RB1CC1, RB1-inducible coiled-coil protein 1 in Homo sapiens (entries 1 to 213 of 427)

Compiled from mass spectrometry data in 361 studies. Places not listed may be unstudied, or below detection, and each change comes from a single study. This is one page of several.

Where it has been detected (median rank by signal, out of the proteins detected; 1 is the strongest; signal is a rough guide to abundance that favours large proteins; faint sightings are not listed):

  blastocyst | no. 550 of 5800 (1 study)
  KBM-7 cells | no. 950 of 7500 (1 study)
  THP-1 macrophages (Homo sapiens with Vaccinia virus) | no. 1000 of 7200 (1 study)
  JJN-3 cells | no. 1100 of 8400 (1 study)
  Ewing sarcoma cells | no. 1000 of 7300 (1 study)
  CD34+ hematopoietic stem/progenitor cells | no. 1100 of 7000 (1 study)
  mesenchymal stem cells | no. 1100 of 6900 (2 studies, 860 to 1300)
  NCI-H929 cells | no. 1300 of 8500 (1 study)
  prefrontal cortex | no. 1400 of 8500 (1 study)
  bone marrow reticulocytes | no. 640 of 1700 (1 study)
  OCI-Ly1 cells | no. 1400 of 7900 (1 study)
  dental pulp stem cells | no. 1100 of 4400 (1 study)
  D283 Med cells | no. 1600 of 9600 (1 study)
  HFFF-TERT fibroblasts (Homo sapiens with Human betaherpesvirus 5) | no. 1500 of 7000 (2 studies, 1400 to 1500)
  fibroblasts (Homo sapiens with Human betaherpesvirus 5) | no. 1500 of 6900 (1 study)
  MD55A3 cells | no. 1600 of 7700 (1 study)
  skeletal muscle fibers | no. 1100 of 3200 (1 study)
  HCCLM3 cells | no. 1500 of 5800 (1 study)
  ARPE-19 cells | no. 1800 of 8300 (1 study)
  HFFF-TERT fibroblasts (Homo sapiens with human cytomegalovirus) | no. 1500 of 5800 (1 study)
  RC-K8 cells | no. 1800 of 7800 (1 study)
  HT-1080 cells | no. 2000 of 8200 (3 studies, 150 to 2200)
  NCI-H2030 cells | no. 1800 of 6500 (2 studies, 560 to 3000)
  H1299 cells | no. 1900 of 7500 (2 studies, 420 to 3400)
  fibroblasts (Homo sapiens with Murine respirovirus) | no. 1900 of 7300 (1 study)
  temporal cortex | no. 1700 of 5300 (1 study)
  TIG-3 cells | no. 1800 of 6700 (1 study)
  SK-MEL-2 cells | no. 1800 of 6600 (1 study)
  iPSC-derived neural cells | no. 2100 of 8300 (1 study)
  A549-hACE2 cells | no. 1900 of 6700 (1 study)
  A549-hACE2 cells (Homo sapiens with Severe acute respiratory syndrome coronavirus 2) | no. 1900 of 6700 (1 study)
  breast tumor | no. 1500 of 3900 (2 studies, 1200 to 1800)
  kidney tubular epithelial cells | no. 2300 of 9200 (1 study)
  BT-549 cells | no. 1800 of 5900 (4 studies, 790 to 2800)
  low-grade serous ovarian cancer cells | no. 1400 of 3400 (1 study)
  embryoid bodies | no. 2100 of 7200 (1 study)
  foreskin fibroblasts | no. 2100 of 7200 (1 study)
  OVCAR-8 cells | no. 2000 of 6300 (2 studies, 1300 to 2800)
  MEL202 R625G-DEG cells | no. 2300 of 7900 (1 study)
  NALM-6 cells | no. 2400 of 8100 (1 study)
  skeletal muscle | no. 1900 of 4900 (2 studies, 420 to 3300)
  fibroblasts | no. 2300 of 7000 (2 studies, 1900 to 2600)
  renal proximal tubular epithelial cells | no. 2400 of 7500 (1 study)
  HFFF-TERT fibroblasts | no. 2300 of 6900 (2 studies, 2300 to 2400)
  HFFF2 cells (Homo sapiens with Human betaherpesvirus 5) | no. 2300 of 6800 (1 study)
  HFFF2 cells | no. 2300 of 6700 (1 study)
  white matter | no. 2400 of 6900 (1 study)
  HFFF-TERT fibroblasts (Homo sapiens with Vaccinia virus) | no. 2400 of 6900 (2 studies, 2300 to 2500)
  giant cell tumor of bone cells | no. 2400 of 7000 (1 study)
  T-ALL cells | no. 2500 of 7500 (1 study)
  renal proximal tubular epithelial cells (Homo sapiens with BK polyomavirus) | no. 2500 of 7500 (1 study)
  valve interstitial cells | no. 2600 of 7600 (1 study)
  BT-20 cells | no. 2700 of 8100 (1 study)
  COR-L24 cells | no. 2800 of 8500 (1 study)
  A-498 cells | no. 2600 of 7400 (1 study)
  testis | no. 1900 of 3900 (2 studies, 300 to 3500)
  iPSC-derived retinal pigment epithelium | no. 2700 of 7600 (1 study)
  BLM cells | no. 2700 of 7700 (1 study)
  hCMEC/D3 cells | no. 1700 of 3200 (1 study)
  osteosarcoma cells | no. 2600 of 7100 (1 study)
  RPE1 cells | no. 1700 of 2900 (1 study)
  Kasumi-1 cells | no. 2000 of 4200 (3 studies, 1600 to 3800)
  osteoblasts | no. 2700 of 7100 (1 study)
  1321N1 cells | no. 3300 of 11000 (1 study)
  urothelial cells (Homo sapiens with BK polyomavirus) | no. 2800 of 7500 (1 study)
  22Rv1 cells | no. 2600 of 6100 (2 studies, 2500 to 2600)
  1BR3-hTERT cells | no. 2800 of 7400 (1 study)
  OCI-AML3 cells | no. 2200 of 4500 (2 studies, 530 to 3900)
  Hs 578T cells | no. 2500 of 5600 (2 studies, 2000 to 3000)
  fibroblasts (Homo sapiens with human cytomegalovirus) | no. 2700 of 6600 (1 study)
  KMS-34 cells | no. 2300 of 4700 (1 study)
  A549-ACE2 cells (Homo sapiens with Severe acute respiratory syndrome coronavirus 2) | no. 2700 of 6300 (1 study)
  iPSC-derived neuronal cells | no. 2900 of 7600 (1 study)
  A549-ACE2 cells | no. 2700 of 6300 (1 study)
  urothelial cells | no. 2900 of 7500 (1 study)
  CA1 region of hippocampus | no. 2500 of 5300 (1 study)
  bone marrow mesenchymal stem cells | no. 2900 of 7100 (1 study)
  143B cells | no. 2300 of 4500 (1 study)
  SNU-423 cells | no. 2800 of 6600 (1 study)
  NLF cells | no. 2100 of 3600 (1 study)
  SCaBER cells | no. 2600 of 5400 (1 study)
  A549 cells (Homo sapiens with Simian adenovirus Y25 with Severe acute respiratory syndrome coronavirus 2) | no. 2800 of 6400 (1 study)
  UPMM3 cells | no. 2000 of 3200 (1 study)
  BJ-5ta cells | no. 2800 of 6400 (1 study)
  UPMM2 cells | no. 1900 of 3000 (1 study)
  RKO cells | no. 3000 of 7000 (5 studies, 1900 to 4200)
  hippocampus | no. 2500 of 4700 (2 studies, 2300 to 2700)
  MDA-MB-231 cells | no. 3100 of 7000 (9 studies, middle half 2800 to 4700)
  SK-MEL-28 cells | no. 3800 of 11000 (1 study)
  U2OS cells | no. 3200 of 7400 (7 studies, 1900 to 6000)
  iPSC-derived astrocytes (Homo sapiens with JC polyomavirus) | no. 3200 of 7600 (1 study)
  MCF7 and T47D cells | no. 3200 of 7400 (1 study)
  SK-MEL-239 cells | no. 2500 of 4700 (1 study)
  GAMG cells | no. 3100 of 7000 (2 studies, 3000 to 3300)
  Panc 10.05 cells | no. 2800 of 5500 (1 study)
  ovarian tumor | no. 3600 of 8900 (1 study)
  temporal lobe | no. 2300 of 3800 (1 study)
  SK-MEL-147 cells | no. 3400 of 8000 (1 study)
  KG-1 cells | no. 3000 of 6000 (1 study)
  Hep3B2.1-7 cells | no. 3100 of 6600 (1 study)
  GSC456 glioblastoma stem cells | no. 3200 of 7000 (1 study)
  2-cell embryo | no. 3000 of 6100 (1 study)
  MRC-5 cells | no. 3000 of 5900 (1 study)
  cancer cell lines | no. 3300 of 7300 (1 study)
  cultured breast cell line | no. 3300 of 6900 (1 study)
  T47D cells | no. 3000 of 5800 (2 studies, 2700 to 3300)
  coronary artery smooth muscle cells | no. 2500 of 4000 (1 study)
  A549 cells (Homo sapiens with Influenza A virus) | no. 3600 of 8600 (3 studies, 3400 to 3800)
  Huh7 cells | no. 3500 of 7600 (5 studies, 2900 to 4900)
  induced neurons | no. 3500 of 7600 (3 studies, 2400 to 5200)
  HEK293 cells | no. 3400 of 7300 (18 studies, middle half 2800 to 5000)
  MRC-5 cells (Homo sapiens with Simian adenovirus Y25 with Severe acute respiratory syndrome coronavirus 2) | no. 3100 of 5900 (1 study)
  mesangial cells | no. 3300 of 6800 (1 study)
  NCI-H660 cells | no. 3900 of 9500 (1 study)
  thoracic aorta | no. 3300 of 6800 (1 study)
  heart left ventricle | no. 3300 of 6800 (2 studies, 3200 to 3500)
  bladder cancer cell lines | no. 2800 of 4900 (1 study)
  NCI-H1975 cells | no. 3600 of 7900 (1 study)
  HCT116 cells | no. 3600 of 7600 (8 studies, middle half 2600 to 4600)
  Jurkat cells | no. 3500 of 7500 (7 studies, 1500 to 5200)
  AsPC-1 cells | no. 3400 of 6700 (1 study)
  K562 cells | no. 3500 of 7200 (12 studies, middle half 3000 to 4400)
  MDA-MB-468 cells | no. 3900 of 8800 (2 studies, 3800 to 3900)
  embryonic stem cells | no. 3900 of 9000 (3 studies, 2000 to 4200)
  OV231 cells | no. 3500 of 7200 (1 study)
  cortical organoids | no. 3300 of 6100 (1 study)
  glioma stem cells | no. 3900 of 8500 (2 studies, 2800 to 4900)
  cerebral cortex | no. 3300 of 6200 (2 studies, 2700 to 3900)
  KCNR cells | no. 4000 of 8700 (1 study)
  liver | no. 3300 of 6100 (3 studies, 2400 to 4300)
  hTERT RPE-1 cells | no. 3800 of 7800 (2 studies, 3300 to 4200)
  MM.1S cells | no. 3400 of 6400 (4 studies, 1400 to 4300)
  HaCaT cells (Homo sapiens with Human alphaherpesvirus 1) | no. 3300 of 5800 (1 study)
  midbrain organoids | no. 3400 of 6300 (1 study)
  UM-UC-3 cells | no. 3100 of 5200 (1 study)
  colorectal cancer organoids | no. 3400 of 6300 (2 studies, 2800 to 4100)
  SU.86.86 cells | no. 3900 of 7900 (1 study)
  pleura | no. 3200 of 5500 (1 study)
  U251 cells | no. 3600 of 6600 (2 studies, 3500 to 3600)
  A673 cells | no. 3500 of 6300 (1 study)
  SK-N-BE(2) cells (Homo sapiens with Human alphaherpesvirus 3) | no. 3300 of 5600 (1 study)
  SD-1 cells | no. 3300 of 5700 (1 study)
  HEK293T cells | no. 3800 of 7200 (16 studies, middle half 2600 to 4800)
  A549 cells | no. 3800 of 7300 (16 studies, middle half 3100 to 4600)
  induced pluripotent stem cells | no. 3900 of 7900 (6 studies, 2000 to 5100)
  germinal vesicle oocytes | no. 3500 of 6000 (1 study)
  keratinocytes | no. 3200 of 4900 (1 study)
  A431 cells | no. 4000 of 8000 (2 studies, 3400 to 4700)
  TEX cells | no. 3800 of 6800 (1 study)
  MCF7 cells | no. 3900 of 7300 (10 studies, middle half 2500 to 4300)
  HAP1 cells | no. 3900 of 7200 (8 studies, middle half 3000 to 4500)
  HPAC cells | no. 3600 of 6100 (1 study)
  HMC3 cells | no. 4100 of 8100 (2 studies, 2900 to 5400)
  MIA PaCa-2 cells | no. 3700 of 6500 (4 studies, 2900 to 4700)
  granulosa cells | no. 3100 of 4600 (1 study)
  AML cells | no. 3700 of 6300 (2 studies, 3000 to 4300)
  A375 cells | no. 3900 of 7200 (4 studies, 2500 to 5400)
  synovial membrane | no. 3900 of 7000 (1 study)
  NCI-H292 cells | no. 3600 of 6000 (1 study)
  vertebra | no. 3600 of 5700 (1 study)
  KYSE-270 cells | no. 4300 of 8300 (1 study)
  hepatic stellate cells | no. 3800 of 6400 (1 study)
  aortic smooth muscle cells | no. 3400 of 5300 (1 study)
  organotypic epidermis | no. 3900 of 6700 (1 study)
  NB1 cells | no. 4400 of 8300 (2 studies, 2200 to 6500)
  QBI-293 cells | no. 4000 of 7000 (1 study)
  PEO1 cells | no. 3800 of 6300 (1 study)
  HEL92.1.7 cells | no. 3700 of 5800 (1 study)
  HT-29 cells | no. 4600 of 9100 (3 studies, 1900 to 6500)
  articular chondrocytes | no. 4100 of 7200 (1 study)
  SW1990 cells | no. 4000 of 7000 (1 study)
  Panc-1 cells | no. 4000 of 6800 (4 studies, 280 to 5500)
  OCI-AML5 cells | no. 3700 of 5900 (1 study)
  cervical squamous cell carcinoma cells | no. 3800 of 6300 (1 study)
  LM2 cells | no. 4100 of 7400 (1 study)
  SUM159PT cells | no. 4100 of 7200 (1 study)
  HaCaT cells | no. 4500 of 8400 (3 studies, 3200 to 6200)
  perirhinal cortex | no. 3400 of 4900 (1 study)
  Flp-In T-REx 293 cells | no. 4500 of 8300 (1 study)
  Caco-2 cells | no. 4100 of 7100 (2 studies, 3200 to 5100)
  placenta barrier model | no. 4100 of 7000 (1 study)
  SH-SY5Y cells | no. 4600 of 8700 (7 studies, 2000 to 5700)
  EOL-1 cells | no. 3800 of 5900 (1 study)
  glioblastoma cells | no. 4600 of 8700 (2 studies, 2900 to 6300)
  cultured cancer cells | no. 4500 of 8300 (1 study)
  MV4-11 cells | no. 3800 of 6000 (3 studies, 2500 to 6000)
  SK-N-BE(2) cells | no. 3700 of 5600 (1 study)
  Mast97 cells | no. 4600 of 8700 (1 study)
  293T cells (Homo sapiens with Severe acute respiratory syndrome coronavirus 2) | no. 4400 of 7600 (1 study)
  RS4;11 cells | no. 3800 of 5800 (1 study)
  OCI-AML2 cells | no. 3900 of 6100 (1 study)
  293T cells | no. 4400 of 7600 (1 study)
  interventricular septum | no. 3700 of 5400 (1 study)
  A375R cells | no. 3800 of 5600 (1 study)
  U-937 cells | no. 4100 of 6400 (3 studies, 2200 to 4500)
  SET-2 cells | no. 3900 of 5900 (1 study)
  SIG-M5 cells | no. 3900 of 5800 (1 study)
  U-87 MG cells | no. 4600 of 7900 (2 studies, 3500 to 5700)
  head and neck squamous cell carcinoma tumor | no. 4900 of 9200 (1 study)
  MOLM-13 cells | no. 4500 of 7600 (2 studies, 3600 to 5400)
  kidney | no. 4100 of 6400 (1 study)
  SEM cells | no. 4700 of 8100 (1 study)
  VCaP cells | no. 4400 of 7100 (1 study)
  LPS141 cells | no. 4200 of 6600 (1 study)
  endothelial colony forming cells | no. 4700 of 8300 (1 study)
  KG-1a cells | no. 4000 of 6000 (1 study)
  T24 cells | no. 4600 of 7700 (2 studies, 3200 to 6000)
  dermal microvascular endothelial cells | no. 4200 of 6500 (1 study)
  dermal fibroblasts | no. 4000 of 5900 (3 studies, 2900 to 5400)
  LS180 cells | no. 5500 of 11000 (1 study)
  cerebral organoids | no. 4600 of 7800 (1 study)
  SW620 cells | no. 4500 of 7200 (2 studies, 4400 to 4500)
  PL-21 cells | no. 4000 of 5700 (1 study)